**Nova2, NOVA alternative splicing regulator 2, Rattus norvegicus**

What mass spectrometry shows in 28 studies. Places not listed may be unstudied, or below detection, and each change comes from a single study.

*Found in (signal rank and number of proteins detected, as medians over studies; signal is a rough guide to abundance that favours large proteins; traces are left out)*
* cortical neurons — rank 540 of 3300 (2 studies, 400 to 670)
* visual cortex — rank 620 of 1900 (1 study)
* INS-1 cells — rank 1300 of 5000 (1 study)
* ependymal cells — rank 650 of 1100 (1 study)
* oligodendrocyte precursor cells — rank 1300 of 3400 (1 study)
* neurointermediate lobe of pituitary — rank 1800 of 7400 (2 studies, 1700 to 2000)
* cerebellar white matter — rank 1700 of 4900 (1 study)
* medial prefrontal cortex — rank 1700 of 4500 (1 study)
* frontal cortex — rank 1900 of 5800 (2 studies, 780 to 3100)
* hippocampus — rank 2000 of 5200 (6 studies, 1300 to 3800)
* cerebellum molecular layer — rank 2000 of 5100 (1 study)
* INS-1E cells — rank 3000 of 10000 (1 study)
* PC12 cells — rank 1900 of 3900 (1 study)
* lung — rank 2900 of 7600 (2 studies, 2800 to 2900)
* medial amygdala — rank 2300 of 4500 (1 study)
* heart — rank 3500 of 6700 (1 study)
* glomerulus — rank 3900 of 6200 (1 study)
* spinal cord — rank 4400 of 7100 (1 study)
* cultured neuronal cells — rank 4200 of 6300 (1 study)

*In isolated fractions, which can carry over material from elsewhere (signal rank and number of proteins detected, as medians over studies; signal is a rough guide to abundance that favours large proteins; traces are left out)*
* forebrain, nucleus — rank 210 of 850 (1 study)
* INS-1E cells, nucleus — rank 1400 of 9300 (1 study)
* frontal cortex, synaptosomes — rank 1500 of 6700 (1 study)

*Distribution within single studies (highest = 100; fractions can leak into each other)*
* fractions of INS-1E cells: nucleus 100, whole 27, cytoplasm 21, membranes 13

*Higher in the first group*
* thapsigargin 200 nM (24 h) vs untreated — rat INS-1E insulinoma cells — 2.2× (n=2)

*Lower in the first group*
* cryoapplication spinal cord injury site vs intact (15 h) — spinal cord of adult Sprague-Dawley rats — 2× (n=2)

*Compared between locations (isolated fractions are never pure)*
* cytoplasm vs total lysate — Rattus norvegicus INS-1E cells — 1.6× lower (n=3)
* membrane fraction vs total lysate — Rattus norvegicus INS-1E cells — 2.5× lower (n=3)
* nucleus vs total lysate — Rattus norvegicus INS-1E cells — 3.6× higher (n=3)